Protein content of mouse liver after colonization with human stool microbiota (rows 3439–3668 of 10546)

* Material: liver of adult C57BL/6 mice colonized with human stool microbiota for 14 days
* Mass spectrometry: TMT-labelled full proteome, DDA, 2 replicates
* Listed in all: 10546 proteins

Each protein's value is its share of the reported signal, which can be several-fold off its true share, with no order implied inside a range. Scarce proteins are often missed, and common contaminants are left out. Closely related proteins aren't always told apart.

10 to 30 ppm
* Aars2 – Alanine--tRNA ligase, mitochondrial [Q14CH7]
* Abhd12 – Lysophosphatidylserine lipase ABHD12 [Q99LR1]
* Actc1 – Actin, alpha cardiac muscle 1 [P68033]
* Acyp1 – Acylphosphatase-1 [P56376]
* Adam17 – Disintegrin and metalloproteinase domain-containing protein 17 [Q9Z0F8]
* Adh4 – All-trans-retinol dehydrogenase [NAD(+)] ADH4 [Q9QYY9]
* Adnp – Activity-dependent neuroprotector homeobox protein [Q9Z103]
* Adprs – ADP-ribosylhydrolase ARH3 [Q8CG72]
* Afg1l – AFG1-like ATPase [Q3V384]
* Agfg1 – Arf-GAP domain and FG repeat-containing protein 1 [Q8K2K6]
* Akap10 – A-kinase anchor protein 10, mitochondrial [O88845]
* Aldh1a3 – Retinaldehyde dehydrogenase 3 [Q9JHW9]
* Ankrd44 – Serine/threonine-protein phosphatase 6 regulatory ankyrin repeat subunit B [B2RXR6]
* Aoc3 – Amine oxidase [copper-containing] 3 [O70423]
* Ap1s1 – AP-1 complex subunit sigma-1A [P61967]
* Apc – Adenomatous polyposis coli protein [Q61315]
* Apoa5 – Apolipoprotein A-V [Q8C7G5]
* Arfip1 – Arfaptin-1 [G5E8V9]
* Armc6 – Armadillo repeat-containing protein 6 [Q8BNU0]
* Arvcf – Splicing regulator ARVCF [P98203]
* Ascc2 – Activating signal cointegrator 1 complex subunit 2 [Q91WR3]
* Ate1 – Arginyl-tRNA--protein transferase 1 [Q9Z2A5]
* Avl9 – Late secretory pathway protein AVL9 homolog [Q80U56]
* Azgp1 – Zinc-alpha-2-glycoprotein [Q64726]
* Bag1 – BAG family molecular chaperone regulator 1 [Q60739]
* Bcar1 – Breast cancer anti-estrogen resistance protein 1 [Q61140]
* Bcat1 – Branched-chain-amino-acid aminotransferase, cytosolic [P24288]
* Bccip – BRCA2 and CDKN1A-interacting protein [Q9CWI3]
* Bnip1 – Vesicle transport protein SEC20 [Q6QD59]
* Brap – BRCA1-associated protein [Q99MP8]
* Brcc3 – Lys-63-specific deubiquitinase BRCC36 [P46737]
* Cabin1 – Calcineurin-binding protein 1 [G3X8Q1]
* Cacna1a – Voltage-dependent P/Q-type calcium channel subunit alpha-1A [P97445]
* Capn5 – Calpain-5 [O08688]
* Cars2 – Probable cysteine--tRNA ligase, mitochondrial [Q8BYM8]
* Casp3 – Caspase-3 [P70677]
* Casp7 – Caspase-7 [P97864]
* Ccdc177 – Coiled-coil domain-containing protein 177 [Q3UHB8]
* Ccdc43 – Coiled-coil domain-containing protein 43 [Q9CR29]
* Ccdc91 – Coiled-coil domain-containing protein 91 [Q9D8L5]
* Ccny – Cyclin-Y [Q8BGU5]
* Cdk13 – Cyclin-dependent kinase 13 [Q69ZA1]
* Cdk5 – Cyclin-dependent kinase 5 [P49615]
* Cdkl5 – Cyclin-dependent kinase-like 5 [Q3UTQ8]
* Cfd – Complement factor D [P03953]
* Cfhr4 – Complement factor H-related 4 [E9Q8B5]
* Chmp5 – Charged multivesicular body protein 5 [Q9D7S9]
* Ciao3 – Cytosolic iron-sulfur assembly component 3 [Q7TMW6]
* Ciapin1 – Anamorsin [Q8WTY4]
* Clstn1 – Calsyntenin-1 [Q9EPL2]
* Cnot3 – CCR4-NOT transcription complex subunit 3 [Q8K0V4]
* Cntnap2 – Contactin-associated protein-like 2 [Q9CPW0]
* Cpe – Carboxypeptidase E [Q00493]
* Creld1 – Protein disulfide isomerase Creld1 [Q91XD7]
* Crkl – Crk-like protein [P47941]
* Crym – Ketimine reductase mu-crystallin [O54983]
* Cryzl1 – Quinone oxidoreductase-like protein 1 [Q921W4]
* Csnk1e – Casein kinase I isoform epsilon [Q9JMK2]
* Csrp3 – Cysteine and glycine-rich protein 3 [P50462]
* Ctps1 – CTP synthase 1 [P70698]
* Cxadr – Coxsackievirus and adenovirus receptor homolog [P97792]
* Cyp2b23 – Cytochrome P450 [E9Q593]
* Cyp2u1 – Cytochrome P450 2U1 [Q9CX98]
* Cyp4x1 – Cytochrome P450 4X1 [Q6A152]
* Dab2ip – Disabled homolog 2-interacting protein [Q3UHC7]
* Dcaf1 – DDB1- and CUL4-associated factor 1 [Q80TR8]
* Ddhd2 – Triacylglycerol hydrolase DDHD2 [Q80Y98]
* Ddx50 – ATP-dependent RNA helicase DDX50 [Q99MJ9]
* Dlgap4 – Disks large-associated protein 4 [B1AZP2]
* Dnajc10 – DnaJ homolog subfamily C member 10 [Q9DC23]
* Dock10 – Dedicator of cytokinesis protein 10 [Q8BZN6]
* Dock3 – Dedicator of cytokinesis protein 3 [Q8CIQ7]
* Dock8 – Dedicator of cytokinesis protein 8 [Q8C147]
* Efr3a – Protein EFR3 homolog A [Q8BG67]
* Ehbp1 – EH domain-binding protein 1 [Q69ZW3]
* Ei24 – Etoposide-induced protein 2.4 [Q61070]
* Eloc – Elongin-C [P83940]
* Emc10 – ER membrane protein complex subunit 10 [Q3TAS6]
* Emc2 – ER membrane protein complex subunit 2 [Q9CRD2]
* Enpp3 – Ectonucleotide pyrophosphatase/phosphodiesterase family member 3 [Q6DYE8]
* Exoc6 – Exocyst complex component 6 [Q8R313]
* Fam91a1 – Protein FAM91A1 [Q3UVG3]
* Fars2 – Phenylalanine--tRNA ligase, mitochondrial [Q99M01]
* Fgd4 – FYVE, RhoGEF and PH domain-containing protein 4 [Q91ZT5]
* Fhl1 – Four and a half LIM domains protein 1 [P97447]
* Fhod1 – FH1/FH2 domain-containing protein 1 [Q6P9Q4]
* Fnbp1l – Formin-binding protein 1-like [Q8K012]
* Fxr2 – RNA-binding protein FXR2 [Q9WVR4]
* Ggct – Gamma-glutamylcyclotransferase [Q9D7X8]
* Gm11992 – Uncharacterized protein C7orf57 homolog [Q5SS90]
* Gm4756 – Predicted gene 4756 [A0A140LIS8]
* Gmds – GDP-mannose 4,6 dehydratase [Q8K0C9]
* Gnpat – Dihydroxyacetone phosphate acyltransferase [P98192]
* Golga1 – Golgin subfamily A member 1 [Q9CW79]
* Gpc4 – Glypican-4 [P51655]
* Grb7 – Growth factor receptor-bound protein 7 [Q03160]
* Gtf2e1 – General transcription factor IIE subunit 1 [Q9D0D5]
* Hcls1 – Hematopoietic lineage cell-specific protein [P49710]
* Hdac2 – Histone deacetylase 2 [P70288]
* Il1rap – Interleukin-1 receptor accessory protein [Q61730]
* Iqsec3 – IQ motif and SEC7 domain-containing protein 3 [Q3TES0]
* Irgq – Immunity-related GTPase family Q protein [Q8VIM9]
* Kcna1 – Potassium voltage-gated channel subfamily A member 1 [P16388]
* Kpna2 – Importin subunit alpha-1 [P52293]
* Lhpp – Phospholysine phosphohistidine inorganic pyrophosphate phosphatase [Q9D7I5]
* Lpgat1 – Acyl-CoA:lysophosphatidylglycerol acyltransferase 1 [Q91YX5]
* Lrrc8a – Volume-regulated anion channel subunit LRRC8A [Q80WG5]
* Lrrk2 – Leucine-rich repeat serine/threonine-protein kinase 2 [Q5S006]
* Lsm4 – U6 snRNA-associated Sm-like protein LSm4 [Q9QXA5]
* Lyplal1 – Lysophospholipase-like protein 1 [Q3UFF7]
* Maco1 – Macoilin [Q7TQE6]
* Map3k4 – Mitogen-activated protein kinase kinase kinase 4 [O08648]
* Map4k5 – Mitogen-activated protein kinase kinase kinase kinase 5 [Q8BPM2]
* Mindy1 – Ubiquitin carboxyl-terminal hydrolase MINDY-1 [Q76LS9]
* Mroh1 – Maestro heat-like repeat-containing protein family member 1 [E0CZ22]
* Mrpl15 – Large ribosomal subunit protein uL15m [Q9CPR5]
* Mrpl19 – Large ribosomal subunit protein bL19m [Q9D338]
* Mrpl21 – Large ribosomal subunit protein bL21m [Q9D1N9]
* Mrpl30 – Large ribosomal subunit protein uL30m [Q9D7N6]
* Mrpl39 – Large ribosomal subunit protein mL39 [Q9JKF7]
* Mrps26 – Small ribosomal subunit protein mS26 [Q80ZS3]
* Mtfr1l – Mitochondrial fission regulator 1-like [Q9CWE0]
* Mtmr10 – Myotubularin-related protein 10 [Q7TPM9]
* Mtnd4 – NADH-ubiquinone oxidoreductase chain 4 [P03911]
* Mtrfr – Mitochondrial translation release factor in rescue [Q80VP5]
* Mtx2 – Metaxin-2 [O88441]
* Myo7a – Unconventional myosin-VIIa [P97479]
* Myo9b – Unconventional myosin-IXb [Q9QY06]
* Nadsyn1 – Glutamine-dependent NAD(+) synthetase [Q711T7]
* Nagk – N-acetyl-D-glucosamine kinase [Q9QZ08]
* Nav2 – Neuron navigator 2 [E9Q842]
* Ncoa5 – Nuclear receptor coactivator 5 [Q91W39]
* Nfib – Nuclear factor 1 B-type [P97863]
* Nipbl – Nipped-B-like protein [Q6KCD5]
* Nop2 – 28S rRNA (cytosine-C(5))-methyltransferase [Q922K7]
* Nrxn3 – Neurexin-3 [Q6P9K9]
* Nt5c – 5'(3')-deoxyribonucleotidase, cytosolic type [Q9JM14]
* Numbl – Numb-like protein [O08919]
* Nup160 – Nuclear pore complex protein Nup160 [Q9Z0W3]
* Oard1 – ADP-ribose glycohydrolase OARD1 [Q8R5F3]
* Paxbp1 – PAX3- and PAX7-binding protein 1 [P58501]
* Pbrm1 – Protein polybromo-1 [Q8BSQ9]
* Pck2 – Phosphoenolpyruvate carboxykinase [GTP], mitochondrial [Q8BH04]
* Pde1a – Dual specificity calcium/calmodulin-dependent 3',5'-cyclic nucleotide phosphodiesterase 1A [Q61481]
* Peak1 – Inactive tyrosine-protein kinase PEAK1 [Q69Z38]
* Pef1 – Peflin [Q8BFY6]
* Pex26 – Peroxisome assembly protein 26 [Q8BGI5]
* Pgghg – Protein-glucosylgalactosylhydroxylysine glucosidase [Q8BP56]
* Phactr1 – Phosphatase and actin regulator 1 [Q2M3X8]
* Pigt – GPI-anchor transamidase component PIGT [Q8BXQ2]
* Pik3ap1 – Phosphoinositide 3-kinase adapter protein 1 [Q9EQ32]
* Pip4k2c – Phosphatidylinositol 5-phosphate 4-kinase type-2 gamma [Q91XU3]
* Plbd1 – Phospholipase B-like 1 [Q8VCI0]
* Plvap – Plasmalemma vesicle-associated protein [Q91VC4]
* Plxna1 – Plexin-A1 [P70206]
* Pnkp – Bifunctional polynucleotide phosphatase/kinase [Q9JLV6]
* Poglut1 – Protein O-glucosyltransferase 1 [Q8BYB9]
* Polb – DNA polymerase beta [Q8K409]
* Polrmt – DNA-directed RNA polymerase, mitochondrial [Q8BKF1]
* Ppm1k – Protein phosphatase Mn(2+)-dependent 1K [Q8BXN7]
* Prkab1 – 5'-AMP-activated protein kinase subunit beta-1 [Q9R078]
* Prpsap2 – Phosphoribosyl pyrophosphate synthase-associated protein 2 [Q8R574]
* Prune1 – Exopolyphosphatase PRUNE1 [Q8BIW1]
* Psmb10 – Proteasome subunit beta type-10 [O35955]
* Psme3ip1 – PSME3-interacting protein [Q91WE2]
* Ptbp3 – Polypyrimidine tract-binding protein 3 [Q8BHD7]
* Ptpn12 – Tyrosine-protein phosphatase non-receptor type 12 [P35831]
* Ptprk – Receptor-type tyrosine-protein phosphatase kappa [P35822]
* Pxk – PX domain-containing protein kinase-like protein [Q8BX57]
* Rab17 – Ras-related protein Rab-17 [P35292]
* Rab39b – Ras-related protein Rab-39B [Q8BHC1]
* Rab5if – GEL complex subunit OPTI [Q9CQT9]
* Rabggtb – Geranylgeranyl transferase type-2 subunit beta [P53612]
* Rapgef1 – Rap guanine nucleotide exchange factor (GEF) 1 [Q3UHC1]
* Rasgrf1 – Ras-specific guanine nucleotide-releasing factor 1 [P27671]
* Rasip1 – Ras-interacting protein 1 [Q3U0S6]
* Rbpms2 – RNA-binding protein with multiple splicing 2 [Q8VC52]
* Rcsd1 – CapZ-interacting protein [Q3UZA1]
* Rdh13 – Retinol dehydrogenase 13 [Q8CEE7]
* Reep3 – Receptor expression-enhancing protein 3 [Q99KK1]
* Rela – Transcription factor p65 [Q04207]
* Rilp – Rab-interacting lysosomal protein [Q5ND29]
* Rimoc1 – RAB7A-interacting MON1-CCZ1 complex subunit 1 [Q8BR90]
* Rmnd1 – Required for meiotic nuclear division protein 1 homolog [Q8CI78]
* Rnaset2a – Ribonuclease T2-A [C0HKG5]
* Rnf113a2 – Ring finger protein 113A2 [Q14B01]
* Rprd1b – Regulation of nuclear pre-mRNA domain-containing protein 1B [Q9CSU0]
* Rsf1 – Remodeling and spacing factor 1 [E9PWW9]
* Scaf11 – SR-related CTD-associated factor 11 [E9PZM7]
* Scai – Protein SCAI [Q8C8N2]
* Scn1a – Sodium channel protein type 1 subunit alpha [A2APX8]
* Sec24b – Sec24-related gene family, member B (S. cerevisiae) [Q80ZX0]
* Serpina3n – Serine protease inhibitor A3N [Q91WP6]
* Serpinb9 – Leukocyte elastase inhibitor [O08797]
* Slc25a25 – Mitochondrial adenyl nucleotide antiporter SLC25A25 [A2ASZ8]
* Slc2a9 – Solute carrier family 2, facilitated glucose transporter member 9 [Q3T9X0]
* Slc38a10 – Solute carrier family 38 member 10 [Q5I012]
* Slc38a4 – Sodium-coupled neutral amino acid transporter 4 [Q8R1S9]
* Smarcc1 – SWI/SNF complex subunit SMARCC1 [P97496]
* Smpd4 – Sphingomyelin phosphodiesterase 4 [Q6ZPR5]
* Snx29 – Sorting nexin-29 [Q9D3S3]
* Srpk2 – SRSF protein kinase 2 [O54781]
* Srr – Serine racemase [Q9QZX7]
* Stard5 – StAR-related lipid transfer protein 5 [Q9EPQ7]
* Stx12 – Syntaxin-12 [Q9ER00]
* Stx4 – Syntaxin-4 [P70452]
* Sun2 – SUN domain-containing protein 2 [Q8BJS4]
* Taf3 – Transcription initiation factor TFIID subunit 3 [Q5HZG4]
* Tango2 – Transport and Golgi organization 2 homolog [P54797]
* Tap2 – Antigen peptide transporter 2 [P36371]
* Tatdn1 – Deoxyribonuclease TATDN1 [Q6P8M1]
* Tbc1d17 – TBC1 domain family member 17 [Q8BYH7]
* Tmbim6 – Bax inhibitor 1 [Q9D2C7]
* Tmod1 – Tropomodulin-1 [P49813]
* Tollip – Toll-interacting protein [Q9QZ06]
* Trappc12 – Trafficking protein particle complex subunit 12 [Q8K2L8]
* Trmt5 – tRNA (guanine(37)-N(1))-methyltransferase [Q9D0C4]
* Trrap – Transformation/transcription domain-associated protein [Q80YV3]
* Txlng – Gamma-taxilin [Q8BHN1]
* Ube2v2 – Ubiquitin-conjugating enzyme E2 variant 2 [Q9D2M8]
* Vasp – Vasodilator-stimulated phosphoprotein [P70460]
* Vps33b – Vacuolar protein sorting-associated protein 33B [P59016]
* Vps39 – Vam6/Vps39-like protein [Q8R5L3]
* Wasf1 – Actin-binding protein WASF1 [Q8R5H6]
* Wdr91 – WD repeat-containing protein 91 [Q7TMQ7]
* Xpnpep3 – Xaa-Pro aminopeptidase 3 [B7ZMP1]
* Xpot – Exportin-T [Q9CRT8]
* Yap1 – Transcriptional coactivator YAP1 [P46938]
* Zhx3 – Zinc fingers and homeoboxes protein 3 [Q8C0Q2]
* Zmat2 – Zinc finger matrin-type protein 2 [Q9CPW7]